Proteome of expanded human blood T cells from healthy donors (total lysate) (1 to 394 of 5122)

Peripheral blood mononuclear cells from healthy donors were expanded into T cells over three to four weeks with IL-2, the mitogen PHA-L and irradiated allogeneic feeder PBMCs, then analysed at rest. The cells were lysed in a mild NP-40 buffer and the cleared supernatant was digested and measured by label-free DIA mass spectrometry. These donors served as controls in a study of proteasome subunit PSMC5 variants that cause a neurodevelopmental disorder.

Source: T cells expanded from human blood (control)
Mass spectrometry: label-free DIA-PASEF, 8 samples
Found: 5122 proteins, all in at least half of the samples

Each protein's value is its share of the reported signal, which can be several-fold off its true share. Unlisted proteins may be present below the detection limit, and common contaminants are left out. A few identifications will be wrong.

| rank | gene name | abundance (%) |
| --- | --- | --- |
| 1 | ACTG1 | 1.5 |
| 2 | H3-7 | 1.1 |
| 3 | H2AC21 | 1 |
| 4 | PKM | 1 |
| 5 | GAPDH | 0.83 |
| 6 | VIM | 0.74 |
| 7 | H2BC14 | 0.73 |
| 8 | PFN1 | 0.7 |
| 9 | ENO1 | 0.65 |
| 10 | LGALS1 | 0.64 |
| 11 | RPS27A | 0.61 |
| 12 | H1-4 | 0.59 |
| 13 | LDHA | 0.56 |
| 14 | EEF1A1/EEF1A1P5 | 0.56 |
| 15 | RAC2 | 0.53 |
| 16 | ARHGDIB | 0.52 |
| 17 | H4C1 | 0.52 |
| 18 | CORO1A | 0.51 |
| 19 | HSP90AB1 | 0.5 |
| 20 | HSPA8 | 0.47 |
| 21 | CFL1 | 0.45 |
| 22 | YWHAZ | 0.44 |
| 23 | HSP90AA1 | 0.43 |
| 24 | TUBB | 0.43 |
| 25 | LCP1 | 0.43 |
| 26 | EEF2 | 0.42 |
| 27 | RAN | 0.37 |
| 28 | TAGLN2 | 0.37 |
| 29 | ALDOA | 0.35 |
| 30 | PGK1 | 0.35 |
| 31 | MSN | 0.34 |
| 32 | HNRNPA2B1 | 0.32 |
| 33 | SH3BGRL3 | 0.31 |
| 34 | S100A4 | 0.3 |
| 35 | PDIA3 | 0.3 |
| 36 | LDHB | 0.29 |
| 37 | YWHAQ | 0.29 |
| 38 | PPIA | 0.29 |
| 39 | H1-5 | 0.29 |
| 40 | MYH9 | 0.29 |
| 41 | TUBA1C | 0.28 |
| 42 | CLIC1 | 0.27 |
| 43 | CAP1 | 0.26 |
| 44 | RPS8 | 0.26 |
| 45 | PPIB | 0.26 |
| 46 | RAP1A | 0.25 |
| 47 | ATP5F1A | 0.25 |
| 48 | TUBA4A | 0.25 |
| 49 | ANXA6 | 0.25 |
| 50 | HSPA5 | 0.24 |
| 51 | ANXA2 | 0.24 |
| 52 | HLA-C | 0.24 |
| 53 | RPS9 | 0.24 |
| 54 | TPI1 | 0.23 |
| 55 | NPM1 | 0.23 |
| 56 | COTL1 | 0.23 |
| 57 | PRDX1 | 0.23 |
| 58 | MYL6 | 0.23 |
| 59 | SLC25A5 | 0.23 |
| 60 | ARPC3 | 0.22 |
| 61 | RPS15A | 0.22 |
| 62 | ATP5F1B | 0.22 |
| 63 | TXN | 0.21 |
| 64 | GPI | 0.21 |
| 65 | HSPE1 | 0.21 |
| 66 | RPS4X | 0.21 |
| 67 | RPL19 | 0.21 |
| 68 | HLA-A | 0.21 |
| 69 | RPS25 | 0.2 |
| 70 | RPL22 | 0.2 |
| 71 | RPL23A | 0.2 |
| 72 | RACK1 | 0.2 |
| 73 | PARK7 | 0.19 |
| 74 | HLA-DRB1 | 0.19 |
| 75 | TPM4 | 0.19 |
| 76 | HSP90B1 | 0.19 |
| 77 | H2BC26 | 0.19 |
| 78 | ARPC4 | 0.19 |
| 79 | RPL31 | 0.18 |
| 80 | SPTBN1 | 0.18 |
| 81 | PPP2CB | 0.18 |
| 82 | CRIP1 | 0.18 |
| 83 | CALR | 0.17 |
| 84 | RPL8 | 0.17 |
| 85 | FLNA | 0.17 |
| 86 | LMNA | 0.17 |
| 87 | HNRNPU | 0.17 |
| 88 | HMGB1 | 0.17 |
| 89 | S100A11 | 0.17 |
| 90 | ANXA1 | 0.17 |
| 91 | RPS3A | 0.16 |
| 92 | GZMA | 0.16 |
| 93 | HNRNPK | 0.16 |
| 94 | HNRNPC | 0.16 |
| 95 | RPS14 | 0.16 |
| 96 | HSPD1 | 0.16 |
| 97 | RPL15 | 0.16 |
| 98 | PSME1 | 0.16 |
| 99 | RPS2 | 0.16 |
| 100 | ACTR3 | 0.16 |
| 101 | RAB14 | 0.16 |
| 102 | MDH1 | 0.15 |
| 103 | RPL7 | 0.15 |
| 104 | ALOX5AP | 0.15 |
| 105 | ACTR2 | 0.15 |
| 106 | RHOA | 0.15 |
| 107 | FKBP1A | 0.15 |
| 108 | PA2G4 | 0.15 |
| 109 | ARHGDIA | 0.15 |
| 110 | NCL | 0.15 |
| 111 | ANP32A | 0.15 |
| 112 | RPS13 | 0.15 |
| 113 | GDI2 | 0.15 |
| 114 | RPL10A | 0.15 |
| 115 | YWHAB | 0.15 |
| 116 | ARPC2 | 0.15 |
| 117 | STIP1 | 0.15 |
| 118 | RPS18 | 0.15 |
| 119 | CCT8 | 0.14 |
| 120 | TALDO1 | 0.14 |
| 121 | NME1 | 0.14 |
| 122 | ARPC5 | 0.14 |
| 123 | SLC25A3 | 0.14 |
| 124 | RPS7 | 0.14 |
| 125 | SRSF6 | 0.14 |
| 126 | TUBB4B | 0.14 |
| 127 | WDR1 | 0.14 |
| 128 | HMGB2 | 0.14 |
| 129 | ITGB2 | 0.14 |
| 130 | TPM3 | 0.14 |
| 131 | RPS3 | 0.13 |
| 132 | PSME2 | 0.13 |
| 133 | PCBP1 | 0.13 |
| 134 | RPS26 | 0.13 |
| 135 | RPL34 | 0.13 |
| 136 | RPL18 | 0.13 |
| 137 | NONO | 0.13 |
| 138 | HINT1 | 0.13 |
| 139 | GNAI2 | 0.13 |
| 140 | RPL35A | 0.13 |
| 141 | RPS11 | 0.13 |
| 142 | RPL7A | 0.13 |
| 143 | EEF1G | 0.12 |
| 144 | RPL10 | 0.12 |
| 145 | RPL12 | 0.12 |
| 146 | RPL35 | 0.12 |
| 147 | PTPRC | 0.12 |
| 148 | RPL26 | 0.12 |
| 149 | PSMA1 | 0.12 |
| 150 | RAB11B | 0.12 |
| 151 | RPL4 | 0.12 |
| 152 | HNRNPF | 0.12 |
| 153 | RPL13 | 0.12 |
| 154 | CTSC | 0.12 |
| 155 | RPS6 | 0.12 |
| 156 | MYL12B/MYL12A | 0.12 |
| 157 | B2M | 0.12 |
| 158 | RPS12 | 0.12 |
| 159 | EIF5A | 0.12 |
| 160 | ANXA5 | 0.12 |
| 161 | EEF1D | 0.12 |
| 162 | GSTP1 | 0.11 |
| 163 | HNRNPA1 | 0.11 |
| 164 | PRDX2 | 0.11 |
| 165 | EZR | 0.11 |
| 166 | LMNB1 | 0.11 |
| 167 | TKT | 0.11 |
| 168 | TMPO | 0.11 |
| 169 | TRAP1 | 0.11 |
| 170 | RPL14 | 0.11 |
| 171 | P4HB | 0.11 |
| 172 | PCNA | 0.11 |
| 173 | SUB1 | 0.11 |
| 174 | CTSD | 0.11 |
| 175 | UBE2N | 0.11 |
| 176 | RPL3 | 0.11 |
| 177 | RPSA | 0.11 |
| 178 | RPL13A | 0.11 |
| 179 | ACTN4 | 0.11 |
| 180 | RPL27 | 0.11 |
| 181 | SUMO2 | 0.11 |
| 182 | RPL6 | 0.11 |
| 183 | IQGAP1 | 0.1 |
| 184 | RPS5 | 0.1 |
| 185 | ARPC1B | 0.1 |
| 186 | PSMA4 | 0.1 |
| 187 | EIF4A1 | 0.1 |
| 188 | VCP | 0.1 |
| 189 | PCBP2 | 0.1 |
| 190 | HSPA1A/HSPA1B | 0.1 |
| 191 | GMFG | 0.1 |
| 192 | SET | 0.1 |
| 193 | CCT4 | 0.1 |
| 194 | CAPZB | 0.1 |
| 195 | GNB2 | 0.1 |
| 196 | RPS19 | 0.1 |
| 197 | RPS23 | 0.1 |
| 198 | PTMA | 0.1 |
| 199 | RPL23 | 0.099 |
| 200 | CAPZA1 | 0.099 |
| 201 | MYO1G | 0.098 |
| 202 | EEF1B2 | 0.098 |
| 203 | LASP1 | 0.097 |
| 204 | GSTO1 | 0.097 |
| 205 | PGAM1 | 0.097 |
| 206 | S100A6 | 0.096 |
| 207 | ACAA2 | 0.095 |
| 208 | AK2 | 0.095 |
| 209 | SHMT2 | 0.094 |
| 210 | CSTB | 0.094 |
| 211 | HSPA9 | 0.094 |
| 212 | RPL28 | 0.093 |
| 213 | CNN2 | 0.092 |
| 214 | PSMB1 | 0.092 |
| 215 | SRI | 0.092 |
| 216 | HNRNPM | 0.092 |
| 217 | TAPBP | 0.091 |
| 218 | RAB1B | 0.091 |
| 219 | RPL27A | 0.091 |
| 220 | SRSF1 | 0.09 |
| 221 | CANX | 0.09 |
| 222 | CCT3 | 0.09 |
| 223 | SRSF2 | 0.09 |
| 224 | RPL11 | 0.09 |
| 225 | AHNAK | 0.089 |
| 226 | RPLP0 | 0.089 |
| 227 | HCLS1 | 0.089 |
| 228 | TLN1 | 0.088 |
| 229 | PTBP1 | 0.087 |
| 230 | PSMA6 | 0.087 |
| 231 | UBA1 | 0.086 |
| 232 | RPS16 | 0.086 |
| 233 | MDH2 | 0.086 |
| 234 | SOD1 | 0.085 |
| 235 | IDH2 | 0.085 |
| 236 | HNRNPD | 0.085 |
| 237 | TUFM | 0.084 |
| 238 | RPS20 | 0.084 |
| 239 | PRDX3 | 0.084 |
| 240 | CS | 0.083 |
| 241 | LGALS3 | 0.081 |
| 242 | PEBP1 | 0.081 |
| 243 | SAMHD1 | 0.081 |
| 244 | TCP1 | 0.081 |
| 245 | MIF | 0.081 |
| 246 | UBE2V2 | 0.081 |
| 247 | STMN1 | 0.081 |
| 248 | HLA-B | 0.08 |
| 249 | H3-3A | 0.079 |
| 250 | GANAB | 0.079 |
| 251 | PSMA7 | 0.079 |
| 252 | PSMB2 | 0.079 |
| 253 | HNRNPR | 0.078 |
| 254 | PSMA5 | 0.078 |
| 255 | ITGAL | 0.078 |
| 256 | CD48 | 0.078 |
| 257 | SQOR | 0.077 |
| 258 | NHERF1 | 0.077 |
| 259 | H2AC20/H2AC18 | 0.077 |
| 260 | YWHAG | 0.077 |
| 261 | U2AF1 | 0.076 |
| 262 | CDK1 | 0.076 |
| 263 | CD53 | 0.076 |
| 264 | YWHAE | 0.075 |
| 265 | YWHAH | 0.075 |
| 266 | GOT2 | 0.074 |
| 267 | ESYT1 | 0.074 |
| 268 | SRSF3 | 0.074 |
| 269 | LBR | 0.074 |
| 270 | HNRNPL | 0.073 |
| 271 | HNRNPA3 | 0.073 |
| 272 | PSMB9 | 0.073 |
| 273 | RPL5 | 0.073 |
| 274 | HNRNPH1 | 0.072 |
| 275 | KPNB1 | 0.072 |
| 276 | RPN1 | 0.072 |
| 277 | ACTBL2 | 0.071 |
| 278 | SEPTIN9 | 0.071 |
| 279 | LSP1 | 0.071 |
| 280 | FUS | 0.071 |
| 281 | FERMT3 | 0.071 |
| 282 | SNRPD3 | 0.071 |
| 283 | RPS21 | 0.07 |
| 284 | SSBP1 | 0.07 |
| 285 | RAB7A | 0.07 |
| 286 | NME2P1 | 0.07 |
| 287 | HK1 | 0.069 |
| 288 | RPL30 | 0.069 |
| 289 | H2AZ1/H2AZ2 | 0.069 |
| 290 | ANP32B | 0.069 |
| 291 | GLO1 | 0.069 |
| 292 | CALM1/CALM2/CALM3 | 0.068 |
| 293 | PDIA6 | 0.068 |
| 294 | ARF5 | 0.068 |
| 295 | SRSF7 | 0.067 |
| 296 | G6PD | 0.067 |
| 297 | CDC37 | 0.066 |
| 298 | CDC42 | 0.066 |
| 299 | VASP | 0.066 |
| 300 | PLEC | 0.065 |
| 301 | CLTC | 0.065 |
| 302 | ERP29 | 0.065 |
| 303 | UBE2L3 | 0.065 |
| 304 | RPL17 | 0.065 |
| 305 | CCT6A | 0.065 |
| 306 | ACTG2 | 0.065 |
| 307 | TMA7 | 0.064 |
| 308 | RECQL | 0.064 |
| 309 | ERO1A | 0.064 |
| 310 | CCT2 | 0.064 |
| 311 | RPL32 | 0.064 |
| 312 | FUBP1 | 0.064 |
| 313 | PSMB4 | 0.063 |
| 314 | PFKP | 0.063 |
| 315 | HLA-DPB1 | 0.063 |
| 316 | MVP | 0.063 |
| 317 | DHX9 | 0.063 |
| 318 | LAMP1 | 0.062 |
| 319 | PSMB8 | 0.062 |
| 320 | CAPG | 0.062 |
| 321 | CCT7 | 0.062 |
| 322 | RPL21 | 0.061 |
| 323 | PSMA2 | 0.061 |
| 324 | RPL29 | 0.061 |
| 325 | SLC2A3 | 0.061 |
| 326 | ACAT1 | 0.06 |
| 327 | SPN | 0.06 |
| 328 | COX4I1 | 0.06 |
| 329 | SFPQ | 0.06 |
| 330 | DPP4 | 0.06 |
| 331 | MTHFD1 | 0.06 |
| 332 | ACADVL | 0.059 |
| 333 | ETFB | 0.059 |
| 334 | VDAC2 | 0.059 |
| 335 | OSTF1 | 0.059 |
| 336 | APRT | 0.058 |
| 337 | EVL | 0.058 |
| 338 | PPA1 | 0.058 |
| 339 | TMX1 | 0.057 |
| 340 | DDT | 0.057 |
| 341 | SFXN1 | 0.057 |
| 342 | XRCC6 | 0.057 |
| 343 | FABP5 | 0.056 |
| 344 | PDIA4 | 0.056 |
| 345 | HLA-DRA | 0.056 |
| 346 | PAICS | 0.055 |
| 347 | SND1 | 0.055 |
| 348 | ECH1 | 0.055 |
| 349 | UBE2D3 | 0.055 |
| 350 | CD8A | 0.055 |
| 351 | NUTF2 | 0.054 |
| 352 | GZMB | 0.054 |
| 353 | RPL36AL | 0.054 |
| 354 | ATP5PO | 0.054 |
| 355 | RPS29 | 0.054 |
| 356 | PHB2 | 0.053 |
| 357 | DDX5 | 0.053 |
| 358 | CNDP2 | 0.053 |
| 359 | ARF3/ARF1 | 0.053 |
| 360 | ATP1A1 | 0.053 |
| 361 | CAPN1 | 0.053 |
| 362 | RPN2 | 0.052 |
| 363 | CASP3 | 0.052 |
| 364 | BSG | 0.052 |
| 365 | XRCC5 | 0.052 |
| 366 | EFHD2 | 0.052 |
| 367 | EWSR1 | 0.052 |
| 368 | PGD | 0.052 |
| 369 | PABPC1 | 0.052 |
| 370 | OTUB1 | 0.052 |
| 371 | CTSB | 0.051 |
| 372 | ARL6IP5 | 0.051 |
| 373 | RPS27 | 0.051 |
| 374 | RAB10 | 0.051 |
| 375 | TAP2 | 0.051 |
| 376 | STK10 | 0.051 |
| 377 | LMAN1 | 0.05 |
| 378 | DDX39A | 0.05 |
| 379 | RALY | 0.05 |
| 380 | ANXA7 | 0.05 |
| 381 | EHD1 | 0.05 |
| 382 | HDGF | 0.05 |
| 383 | RAB8B | 0.05 |
| 384 | KHDRBS1 | 0.05 |
| 385 | COPB2 | 0.049 |
| 386 | U2SURP | 0.049 |
| 387 | CAPNS1 | 0.049 |
| 388 | ATP5F1D | 0.049 |
| 389 | DPYSL2 | 0.049 |
| 390 | PHB1 | 0.049 |
| 391 | PTGES3 | 0.049 |
| 392 | ACTR1A | 0.049 |
| 393 | CCT5 | 0.048 |
| 394 | FDPS | 0.048 |

Besides actin, histones and glycolytic enzymes, the most abundant proteins include leukocyte-enriched cytoskeletal regulators such as coronin-1A, plastin-2, RAC2 and Rho GDP-dissociation inhibitor 2, as expected for lymphocytes. The lysate is the supernatant of a detergent extract spun at high speed, so insoluble material is under-represented.